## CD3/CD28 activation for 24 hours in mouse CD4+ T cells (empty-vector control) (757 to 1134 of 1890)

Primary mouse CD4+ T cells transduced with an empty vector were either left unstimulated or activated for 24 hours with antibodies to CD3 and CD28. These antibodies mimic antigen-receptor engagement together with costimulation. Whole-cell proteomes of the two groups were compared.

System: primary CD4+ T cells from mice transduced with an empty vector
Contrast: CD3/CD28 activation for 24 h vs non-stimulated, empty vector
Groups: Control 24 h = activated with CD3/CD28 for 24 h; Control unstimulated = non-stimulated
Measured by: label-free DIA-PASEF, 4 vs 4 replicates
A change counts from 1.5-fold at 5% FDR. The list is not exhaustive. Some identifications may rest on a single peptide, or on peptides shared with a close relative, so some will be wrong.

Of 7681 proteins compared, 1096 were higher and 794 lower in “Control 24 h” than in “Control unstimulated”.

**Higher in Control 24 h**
Mlf2 (Myeloid leukemia factor 2) [1.9x, q=2e-05]
Ccdc134 (Coiled-coil domain-containing protein 134) [1.9x, q=3e-05]
Gxylt1 (Glucoside xylosyltransferase 1) [1.9x, q=0.0002]
Ttc27 (Tetratricopeptide repeat protein 27) [1.9x, q=4e-07]
Tmem42 (Transmembrane protein 42) [1.9x, q=0.04]
Emc7 (Endoplasmic reticulum membrane protein complex subunit 7) [1.9x, q=4e-06]
Tet2 (Methylcytosine dioxygenase TET2) [1.9x, q=0.0003]
Sdcbp (Syntenin-1) [1.9x, q=6e-05]
Gpn2 (GPN-loop GTPase 2) [1.9x, q=0.004]
Cnpy3 (Protein canopy homolog 3) [1.9x, q=2e-07]
Gosr2 (Golgi SNAP receptor complex member 2) [1.9x, q=9e-08]
Atl2 (Atlastin-2) [1.9x, q=3e-06]
Prrc2b (Proline-rich coiled-coil 2B) [1.9x, q=1e-06]
Tgoln1 (Trans-Golgi network integral membrane protein 1) [1.9x, q=0.004]
B3galnt2 (UDP-GalNAc:beta-1,3-N-acetylgalactosaminyltransferase 2) [1.9x, q=0.03]
Kcnn4 (Intermediate conductance calcium-activated potassium channel protein 4) [1.9x, q=2e-07]
Galnt4 (Polypeptide N-acetylgalactosaminyltransferase 4) [1.9x, q=0.003]
Rbpj (Recombining binding protein suppressor of hairless) [1.9x, q=3e-07]
Srpra (Signal recognition particle receptor subunit alpha) [1.9x, q=8e-08]
Ttc13 (Tetratricopeptide repeat domain 13) [1.9x, q=8e-05]
Ormdl2 (ORM1-like protein 2) [1.9x, q=1e-06]
Jak2 (Tyrosine-protein kinase JAK2) [1.9x, q=4e-06]
Pam16 (Mitochondrial import inner membrane translocase subunit TIM16) [1.9x, q=1e-06]
Elof1 (Transcription elongation factor 1 homolog) [1.9x, q=0.002]
Map1lc3b (Microtubule-associated protein 1 light chain 3 beta) [1.9x, q=4e-08]
Flvcr1 (Choline/ethanolamine transporter FLVCR1) [1.9x, q=0.0002]
Ergic1 (Endoplasmic reticulum-Golgi intermediate compartment protein 1) [1.9x, q=2e-08]
Marcksl1 (MARCKS-related protein) [1.9x, q=3e-06]
Kdelr1 (ER lumen protein-retaining receptor 1) [1.9x, q=0.002]
Pgs1 (CDP-diacylglycerol--glycerol-3-phosphate 3-phosphatidyltransferase, mitochondrial) [1.9x, q=5e-06]
Dnajc16 (DnaJ homolog subfamily C member 16) [1.9x, q=3e-05]
Nomo1 (BOS complex subunit NOMO1) [1.9x, q=5e-08]
Appbp2 (Amyloid protein-binding protein 2) [1.9x, q=0.0003]
Map3k20 (Mitogen-activated protein kinase kinase kinase 20) [1.9x, q=0.0002]
Col2a1 (Collagen alpha-1(II) chain) [1.9x, q=0.002]
Tmppe (Transmembrane protein with metallophosphoesterase domain) [1.9x, q=1e-06]
Edem1 (ER degradation-enhancing alpha-mannosidase-like protein 1) [1.9x, q=0.0004]
Znhit3 (Zinc finger HIT domain-containing protein 3) [1.9x, q=8e-05]
Stx11 (Syntaxin 11) [1.9x, q=2e-06]
Ccnd3 (G1/S-specific cyclin-D3) [1.9x, q=0.0001]
Lztr1 (Leucine-zipper-like transcriptional regulator 1) [1.9x, q=2e-05]
Vma21 (Vacuolar ATPase assembly integral membrane protein Vma21) [1.9x, q=2e-06]
Serpinb9b (R86) [1.9x, q=5e-06]
Crlf2 (Cytokine receptor-like factor 2) [1.9x, q=3e-06]
B4galt3 (Beta-1,4-galactosyltransferase 3) [1.9x, q=0.001]
Ehd1 (EH domain-containing protein 1) [1.9x, q=1e-07]
Rpf2 (Ribosome production factor 2 homolog) [1.9x, q=8e-08]
Lsg1 (Large subunit GTPase 1 homolog) [1.9x, q=7e-07]
Coa8 (Cytochrome c oxidase assembly factor 8) [1.9x, q=0.0001]
Ccdc137 (Coiled-coil domain-containing protein 137) [1.9x, q=7e-07]
Nefh (Neurofilament heavy polypeptide) [1.9x, q=0.0003]
Zbed5 (Coiled-coil-helix-coiled-coil-helix domain containing 2-like) [1.9x, q=3e-07]
Gnl3l (Guanine nucleotide-binding protein-like 3-like protein) [1.9x, q=5e-07]
Pes1 (Pescadillo homolog) [1.9x, q=2e-08]
Slc25a17 (Peroxisomal membrane protein PMP34) [1.9x, q=1e-06]
Fam210a (Protein FAM210A) [1.9x, q=4e-07]
Dph6 (Diphthine--ammonia ligase) [1.9x, q=0.0007]
Txndc11 (Thioredoxin domain-containing protein 11) [1.9x, q=0.0003]
Ifih1 (Interferon-induced helicase C domain-containing protein 1) [1.8x, q=4e-07]
Klhdc10 (Kelch domain-containing protein 10) [1.8x, q=0.03]
Hax1 (HCLS1-associated protein X-1) [1.8x, q=7e-07]
Klhl11 (Kelch-like protein 11) [1.8x, q=0.0008]
Mogs (Mannosyl-oligosaccharide glucosidase) [1.8x, q=5e-08]
Cers2 (Ceramide synthase 2) [1.8x, q=6e-08]
Pol (Retrovirus-related Pol polyprotein) [1.8x, q=6e-06]
Ginm1 (Glycoprotein integral membrane protein 1) [1.8x, q=0.007]
Cdc34 (Ubiquitin-conjugating enzyme E2 R1) [1.8x, q=1e-07]
Creld1 (Protein disulfide isomerase Creld1) [1.8x, q=0.006]
Piezo1 (Piezo-type mechanosensitive ion channel component 1) [1.8x, q=4e-05]
Tm2d2 (TM2 domain-containing protein 2) [1.8x, q=9e-05]
Colgalt1 (Procollagen galactosyltransferase 1) [1.8x, q=1e-07]
Kcna3 (Potassium voltage-gated channel subfamily A member 3) [1.8x, q=0.002]
Edrf1 (Erythroid differentiation-related factor 1) [1.8x, q=4e-05]
Polr1c (DNA-directed RNA polymerases I and III subunit RPAC1) [1.8x, q=1e-05]
Q91WE4 (UPF0729 protein C18orf32 homolog) [1.8x, q=2e-05]
Zdhhc13 (Palmitoyltransferase ZDHHC13) [1.8x, q=1e-06]
Tmem134 (Transmembrane protein 134) [1.8x, q=0.01]
Tmem167a (Protein kish-A) [1.8x, q=1e-06]
Yipf1 (Protein YIPF1) [1.8x, q=3e-05]
Ckap4 (Cytoskeleton-associated protein 4) [1.8x, q=0.0002]
Yipf6 (Protein YIPF6) [1.8x, q=2e-05]
Abhd11 (sn-1-specific diacylglycerol lipase ABHD11) [1.8x, q=1e-05]
Rrp1 (Ribosomal RNA processing protein 1 homolog A) [1.8x, q=9e-07]
Zdhhc3 (Palmitoyltransferase ZDHHC3) [1.8x, q=0.008]
Tcf25 (Ribosome quality control complex subunit TCF25) [1.8x, q=3e-07]
Eaf1 (ELL-associated factor 1) [1.8x, q=1e-06]
Pinx1 (PIN2/TERF1-interacting telomerase inhibitor 1) [1.8x, q=3e-07]
Tnfaip3 (Tumor necrosis factor alpha-induced protein 3) [1.8x, q=1e-05]
Eral1 (GTPase Era, mitochondrial) [1.8x, q=2e-06]
Ghitm (Growth hormone-inducible transmembrane protein) [1.8x, q=3e-08]
Yod1 (Ubiquitin thioesterase OTU1) [1.8x, q=0.01]
Gpd2 (Glycerol-3-phosphate dehydrogenase, mitochondrial) [1.8x, q=6e-08]
Lrp10 (Low-density lipoprotein receptor-related protein 10) [1.8x, q=0.0002]
Pacc1 (Proton-activated chloride channel) [1.8x, q=0.002]
Extl3 (Exostoses (Multiple)-like 3) [1.8x, q=1e-05]
Ak1 (Adenylate kinase isoenzyme 1) [1.8x, q=0.0005]
Tarbp1 (tRNA (guanosine(18)-2'-O)-methyltransferase TARBP1) [1.8x, q=4e-07]
Nop2 (NOP2 nucleolar protein) [1.8x, q=2e-08]
Trub2 (Pseudouridylate synthase TRUB2, mitochondrial) [1.8x, q=0.0004]
Prodh (Proline dehydrogenase 1, mitochondrial) [1.8x, q=0.0009]
Mkln1 (Muskelin) [1.8x, q=3e-06]
Gpatch4 (G patch domain-containing protein 4) [1.8x, q=4e-06]
Slc30a9 (Proton-coupled zinc antiporter SLC30A9, mitochondrial) [1.8x, q=0.004]
Mettl5 (rRNA N(6)-adenosine-methyltransferase METTL5) [1.8x, q=7e-05]
Utp23 (rRNA-processing protein UTP23 homolog) [1.8x, q=3e-07]
Rrs1 (Ribosome biogenesis regulatory protein homolog) [1.8x, q=1e-07]
Gtpbp4 (GTP-binding protein 4) [1.8x, q=5e-08]
Scin (Scinderin) [1.8x, q=7e-05]
Gpr68 (G-protein coupled receptor 68) [1.8x, q=8e-05]
Serpinb9 (Leukocyte elastase inhibitor) [1.8x, q=3e-08]
Pecr (Peroxisomal trans-2-enoyl-CoA reductase) [1.8x, q=4e-06]
Klrk1 (NKG2-D type II integral membrane protein) [1.8x, q=0.003]
Ddx27 (Probable ATP-dependent RNA helicase DDX27) [1.8x, q=5e-08]
Tmem120a (Transmembrane protein 120A) [1.8x, q=7e-05]
Txndc9 (Thioredoxin domain-containing protein 9) [1.8x, q=1e-07]
Tspan31 (Tetraspanin-31) [1.8x, q=2e-05]
Tyw3 (tRNA wybutosine-synthesizing protein 3 homolog) [1.8x, q=5e-05]
Itm2c (Integral membrane protein 2C) [1.8x, q=9e-06]
Unkl (Putative E3 ubiquitin-protein ligase UNKL) [1.8x, q=0.02]
Rnft1 (E3 ubiquitin-protein ligase RNFT1) [1.8x, q=0.001]
Itgb1 (Integrin beta-1) [1.8x, q=7e-07]
Slc35f6 (Solute carrier family 35 member F6) [1.8x, q=0.0004]
Twnk (Twinkle mtDNA helicase) [1.8x, q=0.002]
Manf (Mesencephalic astrocyte-derived neurotrophic factor) [1.8x, q=1e-07]
Gpam (Glycerol-3-phosphate acyltransferase 1, mitochondrial) [1.8x, q=8e-05]
Atad3a (ATPase family AAA domain-containing protein 3A) [1.8x, q=3e-08]
Nop16 (Nucleolar protein 16) [1.8x, q=2e-07]
Fitm2 (Acyl-coenzyme A diphosphatase FITM2) [1.8x, q=0.002]
Lats1 (Serine/threonine-protein kinase LATS1) [1.8x, q=0.008]
Il12rb2 (Interleukin-12 receptor subunit beta-2) [1.8x, q=0.003]
Serpine2 (Glia-derived nexin) [1.8x, q=6e-06]
Snrnp35 (U11/U12 small nuclear ribonucleoprotein 35 kDa protein) [1.8x, q=0.02]
Polr1f (DNA-directed RNA polymerase I subunit RPA43) [1.8x, q=0.0002]
Imp3 (U3 small nucleolar ribonucleoprotein protein IMP3) [1.8x, q=1e-07]
Rgn (Regucalcin) [1.8x, q=0.0007]
Atp11a (Phospholipid-transporting ATPase IH) [1.8x, q=0.003]
Ino80d (INO80 complex subunit D) [1.8x, q=0.008]
Irs2 (Insulin receptor substrate 2) [1.8x, q=0.0007]
Jagn1 (Protein jagunal homolog 1) [1.8x, q=1e-05]
Il2rg (Cytokine receptor common subunit gamma) [1.8x, q=7e-08]
Noc2l (Nucleolar complex protein 2 homolog) [1.8x, q=6e-08]
Klhl42 (Kelch-like protein 42) [1.8x, q=0.004]
Dohh (Deoxyhypusine hydroxylase) [1.8x, q=4e-07]
Csde1 (Cold shock domain-containing protein E1) [1.8x, q=3e-08]
Ifrd1 (Interferon-related developmental regulator 1) [1.8x, q=8e-06]
Rpf1 (Ribosome production factor 1) [1.8x, q=1e-06]
Csnk1e (Casein kinase I isoform epsilon) [1.8x, q=0.01]
Acbd6 (Acyl-CoA-binding domain-containing protein 6) [1.8x, q=2e-05]
Bcap29 (B-cell receptor-associated protein 29) [1.8x, q=4e-08]
Abcc1 (Multidrug resistance-associated protein 1) [1.8x, q=3e-07]
Mafg (Transcription factor MafG) [1.8x, q=6e-06]
Mrm3 (rRNA methyltransferase 3, mitochondrial) [1.8x, q=5e-07]
Aar2 (Protein AAR2 homolog) [1.8x, q=0.0004]
Rsl24d1 (Probable ribosome biogenesis protein RLP24) [1.8x, q=0.0002]
Pdss2 (All trans-polyprenyl-diphosphate synthase PDSS2) [1.8x, q=0.007]
Ddx24 (ATP-dependent RNA helicase DDX24) [1.8x, q=3e-08]
Fastkd5 (FAST kinase domain-containing protein 5, mitochondrial) [1.8x, q=5e-05]
Cdca7 (Cell division cycle-associated protein 7) [1.8x, q=3e-05]
Slc23a2 (Solute carrier family 23 member 2) [1.8x, q=0.005]
Knop1 (Lysine-rich nucleolar protein 1) [1.8x, q=1e-06]
Txndc5 (Thioredoxin domain-containing protein 5) [1.8x, q=2e-07]
Ankrd40 (Ankyrin repeat domain-containing protein 40) [1.8x, q=0.002]
Gm55359 (Predicted gene, 55359) [1.8x, q=4e-05]
Zmat3 (Zinc finger matrin-type protein 3) [1.8x, q=9e-06]
Diaph2 (Protein diaphanous homolog 2) [1.8x, q=0.0001]
Amfr (E3 ubiquitin-protein ligase AMFR) [1.8x, q=4e-06]
Adpgk (ADP-dependent glucokinase) [1.8x, q=6e-06]
Mtnd1 (NADH-ubiquinone oxidoreductase chain 1) [1.8x, q=5e-05]
Nufip2 (FMR1-interacting protein NUFIP2) [1.8x, q=3e-07]
Syvn1 (E3 ubiquitin-protein ligase synoviolin) [1.8x, q=4e-06]
Tmco1 (Calcium load-activated calcium channel) [1.8x, q=1e-06]
Ddx10 (Probable ATP-dependent RNA helicase DDX10) [1.8x, q=7e-08]
Ssr4 (Translocon-associated protein subunit delta) [1.8x, q=3e-08]
Gfod1 (Glucose-fructose oxidoreductase domain-containing protein 1) [1.8x, q=2e-05]
Dcaf15 (DDB1- and CUL4-associated factor 15) [1.8x, q=0.002]
Med29 (Mediator of RNA polymerase II transcription subunit 29) [1.8x, q=0.03]
Tmem259 (Membralin) [1.8x, q=6e-06]
Spryd7 (SPRY domain-containing protein 7) [1.8x, q=6e-06]
Ndufab1 (Acyl carrier protein, mitochondrial) [1.8x, q=0.001]
Rrp12 (RRP12-like protein) [1.7x, q=8e-08]
Ssr3 (Translocon-associated protein subunit gamma) [1.7x, q=8e-06]
Znf593 (Zinc finger protein 593) [1.7x, q=3e-07]
Prorp (Mitochondrial ribonuclease P catalytic subunit) [1.7x, q=0.0004]
Tgs1 (Trimethylguanosine synthase) [1.7x, q=7e-07]
Sigmar1 (Sigma non-opioid intracellular receptor 1) [1.7x, q=5e-05]
Rab18 (Ras-related protein Rab-18) [1.7x, q=5e-07]
Gatc (Glutamyl-tRNA(Gln) amidotransferase subunit C, mitochondrial) [1.7x, q=0.01]
Ostc (Oligosaccharyltransferase complex subunit OSTC) [1.7x, q=7e-05]
G3bp2 (Ras GTPase-activating protein-binding protein 2) [1.7x, q=3e-07]

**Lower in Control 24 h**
Ganc (Glucosidase, alpha) [1.8x, q=0.0001]
Gbp3 (Guanylate-binding protein 3) [1.8x, q=2e-06]
Csnk1g2 (Casein kinase I isoform gamma-2) [1.8x, q=0.003]
Casp2 (Caspase-2) [1.8x, q=1e-06]
Smad3 (Mothers against decapentaplegic homolog 3) [1.8x, q=2e-06]
Scrn3 (Secernin-3) [1.8x, q=0.0003]
Card6 (Caspase recruitment domain family, member 6) [1.8x, q=0.0008]
Pkn1 (Serine/threonine-protein kinase N1) [1.8x, q=1e-07]
Abcd1 (ATP-binding cassette sub-family D member 1) [1.8x, q=4e-07]
Rad51c (DNA repair protein RAD51 homolog 3) [1.8x, q=0.009]
Pafah1b3 (Platelet-activating factor acetylhydrolase IB subunit alpha1) [1.8x, q=8e-07]
Mpp1 (55 kDa erythrocyte membrane protein) [1.8x, q=3e-07]
Stat2 (Signal transducer and activator of transcription) [1.8x, q=2e-06]
Ppp1r13b (Apoptosis-stimulating of p53 protein 1) [1.8x, q=0.0002]
Smpdl3a (Cyclic GMP-AMP phosphodiesterase SMPDL3A) [1.8x, q=5e-05]
Ublcp1 (Ubiquitin-like domain-containing CTD phosphatase 1) [1.8x, q=3e-06]
Cuta (Protein CutA) [1.8x, q=0.0001]
Ttc7a (Tetratricopeptide repeat protein 7A) [1.8x, q=2e-06]
Anp32a (Acidic leucine-rich nuclear phosphoprotein 32 family member A) [1.8x, q=5e-06]
Arhgap30 (Rho GTPase activating protein 30) [1.8x, q=6e-08]
Serinc3 (Serine incorporator 3) [1.8x, q=0.0009]
Pts (6-pyruvoyl tetrahydrobiopterin synthase) [1.8x, q=9e-06]
Heca (Hdc homolog, cell cycle regulator) [1.8x, q=1e-05]
Csrp1 (Cysteine and glycine-rich protein 1) [1.8x, q=1e-07]
Ensa (Alpha-endosulfine) [1.8x, q=5e-06]
Senp7 (Sentrin-specific protease 7) [1.8x, q=5e-06]
Zfp180 (Zinc finger protein 180) [1.8x, q=0.01]
Psph (Phosphoserine phosphatase) [1.8x, q=3e-08]
Uba7 (Ubiquitin-like modifier-activating enzyme 7) [1.8x, q=6e-07]
Mdh1 (Malate dehydrogenase, cytoplasmic) [1.8x, q=7e-08]
Chmp5 (Charged multivesicular body protein 5) [1.8x, q=0.0002]
Ngly1 (Peptide-N(4)-(N-acetyl-beta-glucosaminyl)asparagine amidase) [1.8x, q=8e-07]
N4bp2 (NEDD4 binding protein 2) [1.8x, q=5e-06]
Ppt2 (Lysosomal thioesterase PPT2) [1.8x, q=0.002]
Sipa1 (Signal-induced proliferation associated gene 1) [1.8x, q=7e-08]
Ptgr1 (Prostaglandin reductase 1) [1.8x, q=9e-05]
Nek4 (Serine/threonine-protein kinase Nek4) [1.8x, q=0.01]
Pgm2l1 (Glucose 1,6-bisphosphate synthase) [1.8x, q=0.0001]
Ift80 (Intraflagellar transport protein 80 homolog) [1.8x, q=0.0006]
Pyhin1 (Pyrin and HIN domain-containing protein 1) [1.8x, q=3e-08]
Abr (Active breakpoint cluster region-related protein) [1.8x, q=3e-07]
Mvd (Diphosphomevalonate decarboxylase) [1.8x, q=4e-07]
Rbl1 (Retinoblastoma-like protein 1) [1.8x, q=9e-08]
Ezr (Ezrin) [1.8x, q=3e-07]
Bles03 (UPF0696 protein C11orf68 homolog) [1.8x, q=7e-08]
Trbv13-3 (T cell receptor beta, variable 13-3) [1.8x, q=0.0006]
Pfdn1 (Prefoldin subunit 1) [1.8x, q=0.002]
Cbr1 (Carbonyl reductase [NADPH] 1) [1.8x, q=7e-08]
Itpkb (Kinase) [1.8x, q=4e-06]
Mpst (3-mercaptopyruvate sulfurtransferase) [1.8x, q=1e-07]
Sh3bp1 (SH3 domain-binding protein 1) [1.8x, q=6e-08]
Pold1 (DNA polymerase delta catalytic subunit) [1.8x, q=5e-07]
Cep97 (Centrosomal protein of 97 kDa) [1.8x, q=1e-07]
Ncoa2 (Nuclear receptor coactivator 2) [1.8x, q=2e-06]
Fmo5 (Flavin-containing monooxygenase 5) [1.8x, q=5e-06]
Crip1 (Cysteine-rich protein 1) [1.8x, q=1e-05]
Slamf6 (SLAM family member 6) [1.8x, q=1e-05]
Mob2 (MOB kinase activator 2) [1.8x, q=8e-05]
Zhx3 (Zinc fingers and homeoboxes protein 3) [1.8x, q=0.0005]
Arhgap19 (Rho GTPase-activating protein 19) [1.8x, q=0.0004]
Pkm (Pyruvate kinase PKM) [1.8x, q=1e-05]
Pcbp3 (Poly(rC)-binding protein 3) [1.7x, q=0.01]
Ecm1 (Extracellular matrix protein 1) [1.7x, q=0.004]
Phyh (Phytanoyl-CoA dioxygenase, peroxisomal) [1.7x, q=3e-05]
Ctsz (Cathepsin Z) [1.7x, q=2e-07]
Egln1 (Egl nine homolog 1) [1.7x, q=2e-06]
Pask (PAS domain-containing serine/threonine-protein kinase) [1.7x, q=2e-05]
Plcb2 (1-phosphatidylinositol 4,5-bisphosphate phosphodiesterase beta-2) [1.7x, q=0.005]
Ms4a4b (Chandra protein) [1.7x, q=4e-07]
Ctps2 (CTP synthase 2) [1.7x, q=4e-08]
Znf672 (Zinc finger protein 672) [1.7x, q=0.01]
Arrb2 (Beta-arrestin-2) [1.7x, q=8e-07]
Arl2bp (ADP-ribosylation factor-like protein 2-binding protein) [1.7x, q=4e-05]
Pcif1 (mRNA (2'-O-methyladenosine-N(6)-)-methyltransferase) [1.7x, q=5e-05]
Tax1bp3 (Tax1-binding protein 3) [1.7x, q=3e-05]
Ptpa (Serine/threonine-protein phosphatase 2A activator) [1.7x, q=1e-07]
Grhpr (Glyoxylate reductase/hydroxypyruvate reductase) [1.7x, q=5e-07]
Nusap1 (Nucleolar and spindle-associated protein 1) [1.7x, q=2e-07]
Dnm1 (Dynamin-1) [1.7x, q=6e-05]
Grk2 (Beta-adrenergic receptor kinase 1) [1.7x, q=4e-08]
Cfl1 (Cofilin-1) [1.7x, q=8e-05]
Bin2 (Bridging integrator 2) [1.7x, q=4e-08]
Arpc5 (Actin-related protein 2/3 complex subunit 5) [1.7x, q=0.001]
Nsd3 (Histone-lysine N-methyltransferase NSD3) [1.7x, q=4e-07]
Cryl1 (Lambda-crystallin homolog) [1.7x, q=0.0006]
Casp6 (Caspase-6) [1.7x, q=1e-06]
Lpin1 (Phosphatidate phosphatase LPIN1) [1.7x, q=0.0009]
Tpi1 (Triosephosphate isomerase) [1.7x, q=2e-07]
E2f8 (Transcription factor E2F8) [1.7x, q=9e-05]
Stk38 (Serine/threonine-protein kinase 38) [1.7x, q=1e-07]
Srgap2 (SLIT-ROBO Rho GTPase-activating protein 2) [1.7x, q=3e-06]
Sap30l (Histone deacetylase complex subunit SAP30L) [1.7x, q=0.003]
Tnks1bp1 (182 kDa tankyrase-1-binding protein) [1.7x, q=0.002]
Gtpbp2 (GTP-binding protein 2) [1.7x, q=5e-05]
Svbp (Small vasohibin-binding protein) [1.7x, q=0.005]
Fbxo7 (F-box only protein 7) [1.7x, q=0.0007]
Gm10778 (Predicted gene 10778) [1.7x, q=0.0007]
Pecam1 (Platelet endothelial cell adhesion molecule) [1.7x, q=3e-05]
Dnase2 (Deoxyribonuclease-2-alpha) [1.7x, q=0.004]
Was (Actin nucleation-promoting factor WAS) [1.7x, q=4e-08]
Mycbp (c-Myc-binding protein) [1.7x, q=0.003]
Rgs19 (GAIP/RGS19 short isoform) [1.7x, q=0.0006]
Alkbh5 (RNA demethylase ALKBH5) [1.7x, q=8e-08]
Tgfbr2 (TGF-beta receptor type-2) [1.7x, q=0.0002]
Cfap36 (Cilia- and flagella-associated protein 36) [1.7x, q=5e-06]
Ncoa1 (Nuclear receptor coactivator 1) [1.7x, q=0.0003]
Hmgb2 (High mobility group protein B2) [1.7x, q=5e-07]
C1qtnf3 (Complement C1q tumor necrosis factor-related protein 3) [1.7x, q=0.04]
Styx (Serine/threonine/tyrosine-interacting protein) [1.7x, q=0.03]
Sorl1 (Sortilin-related receptor) [1.7x, q=6e-06]
Gm12185 (Predicted gene 12185) [1.7x, q=0.0005]
Cnn2 (Calponin-2) [1.7x, q=3e-07]
Zbtb8os (Protein archease) [1.7x, q=2e-06]
Madd (MAP kinase-activating death domain protein) [1.7x, q=9e-08]
Evi2b (Protein EVI2B) [1.7x, q=4e-07]
Clic1 (Chloride intracellular channel protein 1) [1.7x, q=1e-06]
Nasp (Nuclear autoantigenic sperm protein) [1.7x, q=5e-05]
Gbe1 (1,4-alpha-glucan-branching enzyme) [1.7x, q=3e-07]
Mdp1 (Magnesium-dependent phosphatase 1) [1.7x, q=6e-06]
Snap29 (Synaptosomal-associated protein 29) [1.7x, q=4e-05]
Ccdc91 (Coiled-coil domain-containing protein 91) [1.7x, q=0.02]
Rps6ka5 (Ribosomal protein S6 kinase alpha-5) [1.7x, q=2e-05]
Prkcq (Protein kinase C theta type) [1.7x, q=1e-07]
Cxcr3 (C-X-C chemokine receptor type 3) [1.7x, q=0.0009]
Coro1a (Coronin-1A) [1.7x, q=2e-06]
Il17ra (Interleukin-17 receptor A) [1.7x, q=0.0003]
Phc3 (Polyhomeotic 3) [1.7x, q=0.0001]
Msn (Moesin) [1.7x, q=2e-07]
Gpalpp1 (GPALPP motifs-containing protein 1) [1.7x, q=3e-06]
Rhoh (Rho-related GTP-binding protein RhoH) [1.7x, q=8e-05]
Slc2a3 (Solute carrier family 2, facilitated glucose transporter member 3) [1.7x, q=2e-07]
Fen1 (Flap endonuclease 1) [1.7x, q=3e-05]
Alyref (THO complex subunit 4) [1.7x, q=5e-07]
Ing3 (Inhibitor of growth protein 3) [1.7x, q=0.005]
Mical1 ([F-actin]-monooxygenase MICAL1) [1.7x, q=5e-08]
Hmgb1 (High mobility group protein B1) [1.7x, q=3e-06]
Nt5c3b (7-methylguanosine phosphate-specific 5'-nucleotidase) [1.7x, q=1e-06]
Amdhd2 (N-acetylglucosamine-6-phosphate deacetylase) [1.7x, q=0.0001]
Gbp7 (Guanylate-binding protein 7) [1.7x, q=7e-08]
Ahcyl2 (S-adenosylhomocysteine hydrolase-like 2) [1.7x, q=5e-07]
Arhgef1 (Rho guanine nucleotide exchange factor (GEF) 1) [1.7x, q=5e-08]
Q9CRW3 (UPF0538 protein C2orf76 homolog) [1.7x, q=0.001]
Krcc1 (Lysine-rich coiled-coil protein 1) [1.7x, q=0.02]
Knstrn (Small kinetochore-associated protein) [1.7x, q=3e-07]
Vrk3 (Serine/threonine-protein kinase VRK3) [1.7x, q=2e-07]
Ltb (Lymphotoxin-beta) [1.7x, q=0.0007]
Smarca2 (SWI/SNF-related matrix-associated actin-dependent regulator of chromatin subfamily A member 2) [1.7x, q=4e-06]
Asf1b (Histone chaperone ASF1B) [1.7x, q=5e-06]
Pgk1 (Phosphoglycerate kinase 1) [1.7x, q=5e-06]
Naxe (NAD(P)H-hydrate epimerase) [1.7x, q=1e-05]
Fads2 (Acyl-CoA 6-desaturase) [1.7x, q=0.0008]
Map3k4 (Mitogen-activated protein kinase kinase kinase 4) [1.7x, q=9e-05]
Eri1 (3'-5' exoribonuclease 1) [1.7x, q=4e-07]
Aldoa (Fructose-bisphosphate aldolase A) [1.7x, q=1e-05]
H1f10 (H1 histone family, member X) [1.7x, q=0.02]
Eno1 (Alpha-enolase) [1.7x, q=4e-06]
Nudt2 (Bis(5'-nucleosyl)-tetraphosphatase [asymmetrical]) [1.7x, q=8e-06]
Gimap9 (GTPase IMAP family member 9) [1.7x, q=1e-05]
Setx (Probable helicase senataxin) [1.7x, q=2e-06]
Ptk2b (Protein-tyrosine kinase 2-beta) [1.7x, q=5e-07]
Cab39l (Calcium-binding protein 39-like) [1.7x, q=0.0007]
Cyth1 (Cytohesin 1) [1.7x, q=3e-06]
Cic (Protein capicua homolog) [1.7x, q=9e-06]
Aak1 (AP2-associated protein kinase 1) [1.7x, q=1e-07]
Tbc1d1 (TBC1 domain family member 1) [1.7x, q=3e-07]
Mettl26 (Methyltransferase-like 26) [1.7x, q=2e-05]
Ncf1 (Neutrophil cytosol factor 1) [1.7x, q=1e-06]
Prex1 (Phosphatidylinositol 3,4,5-trisphosphate-dependent Rac exchanger 1 protein) [1.7x, q=5e-06]
Syne1 (Spectrin repeat containing, nuclear envelope 1) [1.7x, q=1e-05]
Cltb (Clathrin light chain B) [1.7x, q=7e-05]
Rbks (Ribokinase) [1.7x, q=2e-05]
Terf2ip (Telomeric repeat-binding factor 2-interacting protein 1) [1.6x, q=2e-07]
Accs (1-aminocyclopropane-1-carboxylate synthase-like protein 1) [1.6x, q=0.001]
Hmbs (Porphobilinogen deaminase) [1.6x, q=3e-07]
Ncapd2 (Condensin complex subunit 1) [1.6x, q=7e-08]
Taldo1 (Transaldolase) [1.6x, q=2e-07]
Prkcb (Protein kinase C beta type) [1.6x, q=1e-06]
Tubal3 (Tubulin alpha chain-like 3) [1.6x, q=0.0007]
Anxa2 (Annexin A2) [1.6x, q=0.0003]
Wdtc1 (WD and tetratricopeptide repeats protein 1) [1.6x, q=0.0003]
Septin1 (Septin-1) [1.6x, q=2e-06]
Gdi2 (Rab GDP dissociation inhibitor beta) [1.6x, q=7e-08]
Cep57 (Centrosomal protein of 57 kDa) [1.6x, q=4e-05]
Tango2 (Transport and Golgi organization 2 homolog) [1.6x, q=1e-05]
Lancl1 (Glutathione S-transferase LANCL1) [1.6x, q=1e-07]
Fkbp3 (Peptidyl-prolyl cis-trans isomerase FKBP3) [1.6x, q=2e-07]
Rsu1 (Ras suppressor protein 1) [1.6x, q=2e-06]
Pgghg (Protein-glucosylgalactosylhydroxylysine glucosidase) [1.6x, q=0.001]
Usp28 (Ubiquitin carboxyl-terminal hydrolase 28) [1.6x, q=0.005]